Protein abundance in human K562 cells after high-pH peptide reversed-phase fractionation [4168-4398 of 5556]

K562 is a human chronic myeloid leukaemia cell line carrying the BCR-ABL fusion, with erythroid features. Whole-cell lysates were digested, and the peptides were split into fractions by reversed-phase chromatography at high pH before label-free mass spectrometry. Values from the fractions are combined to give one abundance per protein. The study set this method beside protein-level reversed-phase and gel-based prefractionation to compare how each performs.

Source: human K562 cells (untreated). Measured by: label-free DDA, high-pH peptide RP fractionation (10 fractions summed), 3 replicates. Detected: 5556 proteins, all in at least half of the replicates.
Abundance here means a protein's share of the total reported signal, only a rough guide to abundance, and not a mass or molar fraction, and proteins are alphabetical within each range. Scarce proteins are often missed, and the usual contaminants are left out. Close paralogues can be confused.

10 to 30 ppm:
  AAMDC
  ACADS
  ACSF3
  ALKBH2
  ARL3
  ATG2A
  ATR
  BAG5
  BCAP31
  BCL10
  BLOC1S1
  C2CD2L
  CBX8
  CDK8
  CEP290
  CNOT8
  COPS7A
  DCAKD
  DICER1
  EAF1
  FCHO1
  GABARAP
  GGA2
  GTPBP3
  GUF1
  HARS2
  HDHD2
  HDHD5
  HMGN5
  IKBKB
  INTS8
  JADE2
  KIF23
  KLHL18
  KYNU
  LRRC41
  MAPKAPK5
  MARK2
  MEAF6
  MED29
  METTL14
  MRPL35
  MRPS21
  MTMR14
  MTSS2
  MYL6B
  NR2C2AP
  NSMCE1
  PACSIN3
  PCYOX1
  PEA15
  PHF23
  PNKD
  POLR3K
  QTRT2
  RBM45
  RRAS2
  SFXN4
  SLC1A4
  SSR1
  STEEP1
  SUPT3H
  SUV39H1
  SYNJ1
  TIMM17A
  TRAPPC6A
  TRUB2
  TSEN34
  TUBGCP3
  TUT4
  UBE2A
  VWA8
  WBP2
  WDR24
  WRAP53
  ZZEF1

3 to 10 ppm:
  ABCB6
  ABHD11
  ADPGK
  AKR1C2
  ALG13
  ALKBH4
  ANXA4
  APTX
  ARFIP2
  ARGLU1
  ARHGAP4
  ARK2N
  ASMTL
  ATP11B
  ATP13A1
  BAP1
  BARD1
  BCKDHA
  BLOC1S5
  BRD3
  BRD9
  C12orf57
  CBX2
  CCDC174
  CCDC51
  CCNDBP1
  CCNL1
  CD46
  CD81
  CDC6
  CDCA3
  CDK11A
  CEP131
  CHD3
  CHEK2
  CIB1
  CLDND1
  CLK2
  COG1
  COMMD10
  COMTD1
  COQ8A
  CRTC2
  CT55
  CWC25
  CWF19L2
  DLG1
  DNASE2
  DNMBP
  DOCK2
  DPH3
  ERI3
  FAM210B
  FAM91A1
  FHL2
  FOXK2
  FOXRED1
  GALNT1
  GCLC
  GFI1B
  GPD1L
  GTF2A2
  HAGH
  HDDC3
  HEATR6
  HIP1
  HOMER1
  ILRUN
  LENG8
  LMTK2
  LZTR1
  MAD2L1BP
  MAN1A2
  MCUR1
  MED10
  MFSD5
  MGAT2
  MLLT11
  MRPL51
  MTF2
  MTO1
  MYSM1
  NAA20
  NAB2
  NCOA6
  NFATC2IP
  NFRKB
  NNMT
  NSMCE3
  NSRP1
  NUMBL
  OXNAD1
  PARD6B
  PATL1
  PDF
  PDZD11
  PKP4
  PLEKHA5
  POLR2M
  POP5
  PPP1R12B
  PPP3R1
  PRKCA
  PRORP
  PRRC2B
  PTDSS1
  PTK2B
  PTTG1
  R3HCC1
  RALGAPB
  RAMAC
  RAPGEF6
  RECQL5
  RIOX1
  RMND1
  RNF138
  RNF7
  RPS6KB1
  RRN3
  SAMD1
  SAP130
  SESN2
  SFT2D3
  SIRT2
  SKA1
  SNIP1
  SOD2
  SPRYD4
  SS18
  STIL
  STK25
  TAF1
  TBC1D9B
  TERF2
  TLK1
  TMBIM1
  TMEM109
  TMEM115
  TMEM223
  TOR1AIP2
  TOR3A
  TOR4A
  TRUB1
  TSPYL1
  TTC33
  UIMC1
  VMA22
  WAC
  WDR11
  WDR59
  WDR81
  WIPI2
  XPNPEP3
  ZNF106
  ZNF148